== Rps6ka3 – Non-specific serine/threonine protein kinase in Cricetulus griseus ==

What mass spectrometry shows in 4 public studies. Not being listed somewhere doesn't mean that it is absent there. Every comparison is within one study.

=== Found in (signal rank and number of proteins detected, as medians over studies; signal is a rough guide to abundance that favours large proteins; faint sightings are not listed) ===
  CHO cells | #360 of 1100 (1 study)
  CHO-K1 cells | #1300 of 4400 (3 studies, 880 to 1400)
  CHO-K1GS cells | #2500 of 4700 (1 study)